Q8VE95 UPF0598 protein C8orf82 homolog, Mus musculus

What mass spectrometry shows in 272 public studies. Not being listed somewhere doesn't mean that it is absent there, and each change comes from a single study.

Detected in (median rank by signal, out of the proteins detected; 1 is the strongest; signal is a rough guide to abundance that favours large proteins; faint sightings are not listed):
right ventricle  no. 550 of 4800 (2 studies, 490 to 620)
left ventricle  no. 580 of 4700 (4 studies, 470 to 1200)
brown adipose tissue  no. 560 of 4300 (11 studies, middle half 430 to 790)
skeletal muscle fibers  no. 520 of 1800 (1 study)
kidney tubules  no. 1100 of 6100 (2 studies, 1000 to 1100)
soleus muscle  no. 1000 of 4500 (6 studies, 410 to 1400)
cardiomyocytes  no. 670 of 1800 (3 studies, 620 to 960)
heart  no. 990 of 3400 (31 studies, middle half 600 to 1300)
heart infarct border zone  no. 1100 of 2900 (1 study)
heart left ventricle  no. 1100 of 2900 (4 studies, 940 to 1700)
hepatocytes  no. 1500 of 5300 (4 studies, 310 to 2800)
subcutaneous white adipose tissue  no. 1700 of 6900 (2 studies, 1500 to 2000)
C2C12 myotubes  no. 1600 of 5300 (2 studies, 1000 to 2200)
skeletal muscle  no. 1400 of 3800 (7 studies, 1100 to 4100)
adipose tissue  no. 1900 of 6500 (1 study)
pancreatic islets  no. 2100 of 7200 (4 studies, 1800 to 2600)
gastrocnemius muscle  no. 1500 of 3400 (5 studies, 570 to 2300)
astrocytes  no. 2100 of 6800 (2 studies, 1600 to 2600)
CD8+ T cells  no. 2100 of 7100 (3 studies, 1900 to 4000)
subcutaneous adipose tissue  no. 2000 of 6200 (2 studies, 1700 to 2300)
kidney  no. 1800 of 5100 (21 studies, middle half 1400 to 2600)
quadriceps muscle  no. 1600 of 3700 (2 studies, 1400 to 1900)
liver  no. 1900 of 5200 (63 studies, middle half 1600 to 2500)
cerebellum  no. 2200 of 6300 (2 studies, 1600 to 2700)
muscle  no. 1600 of 3500 (2 studies, 1300 to 2000)
rectus femoris muscle  no. 1500 of 2700 (1 study)
aorta  no. 1800 of 4200 (2 studies, 1600 to 2000)
gonadal white adipocytes  no. 2500 of 7600 (1 study)
tibialis anterior muscle  no. 1600 of 3000 (1 study)
liver-recruited macrophages  no. 2000 of 4600 (1 study)
spinal cord  no. 2100 of 5300 (2 studies, 1300 to 2900)
diaphragm  no. 2300 of 6100 (1 study)
brain endothelial cells  no. 2300 of 5500 (3 studies, 1900 to 3700)
thoracic aorta  no. 2800 of 7900 (1 study)
immortalized bone marrow-derived macrophages  no. 2500 of 6300 (1 study)
visceral adipose tissue  no. 2700 of 6300 (2 studies, 2700 to 2800)
testis  no. 3400 of 9600 (2 studies, 1700 to 5000)
dentate gyrus  no. 2400 of 4700 (1 study)
submandibular gland  no. 2200 of 3900 (1 study)
primary hepatocytes  no. 2500 of 4900 (2 studies, 2400 to 2500)
alveolar type 2 cells  no. 2200 of 3700 (1 study)
lung  no. 3100 of 7100 (8 studies, middle half 2300 to 4700)
gastric epithelial cells  no. 2500 of 4400 (1 study)
RAW264.7 cells  no. 2900 of 5700 (2 studies)
pancreas  no. 3300 of 7400 (2 studies)
BMA3.1A7 cells  no. 2900 of 5500 (1 study)
sublingual gland  no. 2500 of 3900 (1 study)
marginal zone B cells  no. 2800 of 4900 (1 study)
splenic marginal zone B cells  no. 2800 of 4900 (1 study)
retina  no. 3100 of 6100 (5 studies, 1600 to 4400)
T cells  no. 2600 of 4000 (1 study)
CD4+ T cells  no. 3500 of 7200 (4 studies, 2200 to 5200)
stomach  no. 3800 of 8000 (2 studies, 2300 to 5300)
nucleus accumbens  no. 3100 of 5400 (1 study)
J774A.1 cells  no. 3300 of 5900 (1 study)
sperm  no. 2900 of 4600 (2 studies)
preCFU-E bone marrow progenitors  no. 3000 of 4400 (1 study)
glomerulus  no. 3200 of 5000 (2 studies, 2400 to 4000)
spleen  no. 3900 of 7500 (7 studies, 2100 to 4900)
IMG microglial cells  no. 4000 of 7700 (2 studies, 3300 to 4700)
microglia  no. 3700 of 6200 (7 studies, 3000 to 4700)
thalamus  no. 4400 of 8800 (1 study)
neural retina  no. 3500 of 5300 (1 study)
NSC-34 cells  no. 3800 of 6300 (1 study)
Neuro-2a cells  no. 3500 of 5500 (2 studies, 2100 to 5000)
intestinal epithelial cells  no. 4100 of 7300 (1 study)
lung fibroblasts  no. 4100 of 7100 (1 study)
activated B cells  no. 4300 of 7800 (2 studies, 4000 to 4600)
brain  no. 3900 of 6300 (14 studies, middle half 3100 to 4600)
peritoneal macrophages  no. 4100 of 6800 (1 study)
hippocampus  no. 3800 of 6100 (4 studies, 3100 to 4500)
distal colon  no. 3900 of 6000 (1 study)
B16-F10 cells  no. 4300 of 7400 (1 study)
cardiac outflow tract  no. 4000 of 6200 (1 study)
splenic red pulp macrophages  no. 4100 of 6400 (1 study)
B cells  no. 4200 of 6800 (2 studies, 3900 to 4500)
proximal colon  no. 4000 of 5900 (1 study)
intestine  no. 4700 of 8000 (1 study)
lymph node T cells  no. 4400 of 7000 (1 study)
colon  no. 4500 of 7500 (3 studies, 1400 to 5100)
fibroblasts  no. 4700 of 7900 (1 study)
C2C12 cells  no. 4600 of 7200 (1 study)
spinal cord macrophages  no. 4900 of 8400 (1 study)
cerebral cortex  no. 4500 of 7000 (2 studies, 4100 to 5000)
hypothalamus  no. 4700 of 7100 (3 studies, 2900 to 4800)
bone marrow-derived macrophages  no. 5100 of 7800 (1 study)
spinal cord stem cell cultures  no. 5200 of 7700 (1 study)
embryonic fibroblasts  no. 5700 of 8800 (3 studies, 4900 to 6000)
Hepa 1-6 cells  no. 5300 of 7800 (1 study)
striatum  no. 5800 of 8800 (1 study)
kidney glomerulus  no. 6000 of 8800 (1 study)
glomeruli  no. 6500 of 9700 (1 study)

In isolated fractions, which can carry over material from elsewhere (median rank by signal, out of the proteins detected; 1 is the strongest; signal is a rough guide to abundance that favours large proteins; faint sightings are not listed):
heart, mitochondria  no. 260 of 1100 (4 studies, 230 to 310)
skeletal muscle, mitochondria  no. 260 of 1000 (1 study)
brown adipose tissue, mitochondria  no. 300 of 1200 (5 studies, 200 to 490)
kidney, mitochondria  no. 460 of 1600 (1 study)
heart left ventricle, soluble fraction  no. 1600 of 5500 (1 study)
liver, cytoplasm  no. 2000 of 6600 (1 study)
bone marrow, membranes  no. 2500 of 8500 (1 study)

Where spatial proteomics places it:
mitochondrion  liver

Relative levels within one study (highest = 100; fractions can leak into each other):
brown adipose tissue mitochondria 100, heart mitochondria 46, liver mitochondria 29, kidney mitochondria 28
kidney 100, liver 93, brain 34
kidney 100, lung 45, spleen 21
microglia 100, cultured microglia 23, BV-2 cells 19
kidney 100, liver 95, brain 48

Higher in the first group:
aorta segments of adult male Ldlr-/- mice; angiotensin II infusion vs saline: 1.6x (n=48)
primary B cells from mouse lymph nodes; MYCi361 vs untreated, both activated: 2.5x (n=3)
brain of C57BL/6J mice; 4 weeks vs 1 week of age: 1.6x (n=9)
brown adipose tissue of mice; 12 weeks high-fat diet vs chow diet, in wild type: 1.6x (n=4)
mouse EPP2 pancreatic cancer cells with doxycycline-induced Cas9; 50 nM rapamycin (40 h) vs DMSO in Ctu1 knockout cells: 1.6x (n=5)
ultrapure mitochondria isolated from hearts of 17-week-old mice; Ssbp1 knockout vs control: 1.5x (n=5)
kidney of C57BL/6J mice; 4 weeks vs 1 week of age: 2.8x (n=10)
liver of male C57BL/6 mice; NPLC0393 vs no NPLC0393, both with CCl4: 1.4x (n=3)
liver tissue of adult male C57BL/6N mice on a high-fat diet; IMT vs vehicle, both on a high-fat diet: 1.8x (n=3)
liver of C57BL/6J mice; 4 weeks vs 1 week of age: 1.5x (n=10)
liver of mice; liver-specific Lonp1 knockout vs wild type: 1.7x (n=3)
small intestinal crypts of young mice; dietary restriction vs ad libitum feeding: 1.5x (n=4)
subcutaneous white adipose tissue of male C57BL/6J mice; cold (5 °C) vs thermoneutral (30 °C), 3 weeks: 3.2x (n=5)

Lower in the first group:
primary B cells from mouse lymph nodes, activated in culture; LPS + IL-4 stimulation vs naive: 1.6x (n=3)
primary B cells from mouse lymph nodes; activated vs naive: 3.7x (n=3)
B cells purified from lymph nodes of adult C57BL/6 mice; anti-CD40 + IL-4 (40 h) vs naive: 2.1x (n=3)
B cells purified from lymph nodes of adult C57BL/6 mice; anti-IgM (40 h) vs naive: 3.2x (n=3)
B cells purified from lymph nodes of adult C57BL/6 mice; anti-IgM + anti-CD40 (40 h) vs naive: 3.5x (n=3)
B cells purified from lymph nodes of adult C57BL/6 mice; anti-IgM + anti-CD40 + IL-4 (40 h) vs naive: 4.2x (n=3)
B cells purified from lymph nodes of adult C57BL/6 mice; anti-IgM + IL-4 (40 h) vs naive: 2.4x (n=3)
C2C12 mouse myotubes; sorafenib vs DMSO: 1.8x (n=3)
CD8+ T cells from wild-type mice; CD3/CD28 stimulation for 48 h vs not stimulated, Foxk1 knockout: 2.1x (n=4)
EpCAM+ colonic epithelial cells sorted from distal colon of C57BL/6 mice; wild-type C. rodentium-attached cells (6 dpi) vs uninfected: 1.3x (n=3)
EpCAM+ colonic epithelial cells sorted from distal colon of C57BL/6 mice; CRM12 C. rodentium-attached cells (6 dpi) vs uninfected: 1.4x (n=3)
in vitro activated cytotoxic T lymphocytes from mouse, maintained in IL-2; Usp30 knockout vs wild type, IL-2 maintained: 17x (n=4)
in vitro activated cytotoxic T lymphocytes from mouse, maintained in IL-2; Usp30 knockout vs wild type, both restimulated with anti-CD3 for 4.5 h: 7.8x (n=4)
NP-40 soluble fraction of left ventricles of 14-17 week old mice; Rbm20 R636Q knock-in vs wild type: 1.4x (n=6)
immortalized adult-derived mouse microglial (IMG) cells; LPS (24 h) vs untreated, in Kdm5b knockout cells: 1.7x (n=3)
immortalized mouse macrophages with CRISPR MARCKS knockout; LPS (6 h) vs untreated, in MARCKS knockout cells: 2x (n=3)
immortalized mouse macrophages with CRISPR MARCKS knockout; LPS (24 h) vs untreated, in MARCKS knockout cells: 3x (n=3)
intestinal epithelial cells isolated from the colon of mice; wild-type Citrobacter rodentium infection vs uninfected: 1.4x (n=2)
kidney of adult mice; unilateral ureteral obstruction vs sham operation: quantified only in Sham (n=5)
kidney of adult male C57BL/6 mice; sepsis-associated acute kidney injury vs sepsis without kidney injury, both 24 h after LPS: 2x (n=6)
mitochondria isolated from liver of adult C3H/HeJ mice; DEN-induced tumor vs nontumor tissue of DEN-treated mice: 1.7x (n=9)
liver of male C57BL/6 mice; CCl4 vs olive oil control: 1.3x (n=3)
livers of adult female mice after 24 h fasting; hepatocyte Tsc1 knockout vs wild type: 1.4x (n=4)
livers of adult female mice after 24 h fasting; hepatocyte Tsc1 knockout with RagA GTP vs wild type: 1.5x (n=4)
mouse macrophages in culture; Neisseria OMVs (50 µg/mL, 24 h) vs PBS: 2.7x (n=3)
primary hepatocytes isolated from liver of adult male C57BL/6NTac mice and 2D-cultured vs liver of adult male C57BL/6NTac mice; 24 h 2D culture of primary hepatocytes vs whole liver: 13x (n=8)
right ventricle of mice; Pkp2 conditional knockout vs control: 1.6x (n=5)
visceral white adipose tissue of adult male C57BL/6 mice; high-fat diet vs control diet: 1.8x (n=6)
visceral white adipose tissue of adult male C57BL/6 mice; high-fat diet in low responders vs control diet: 1.6x (n=6)

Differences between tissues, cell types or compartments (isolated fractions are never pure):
Mus musculus; isolated brain endothelial cells vs full brain tissue: 1.8x higher (n=4)
Mus musculus mitochondria; heart vs brown adipose tissue: 2x lower (n=5)
Mus musculus; kidney vs brain: 2.9x higher (n=2)
Mus musculus; kidney vs brain: 2x higher (n=2)
Mus musculus nuclear extract; kidney vs liver, ZT4: 1.7x higher (n=3)
Mus musculus nuclear extract; kidney vs liver, ZT7: 2.3x higher (n=3)
Mus musculus mitochondria; liver vs heart: 1.6x lower (n=5)
Mus musculus; liver vs brain: 2.7x higher (n=2)
Mus musculus; liver vs brain: 2x higher (n=2)
Mus musculus; lung vs kidney: 2.5x lower (n=3)
Mus musculus; pDC vs cDC2: 4x higher (n=4)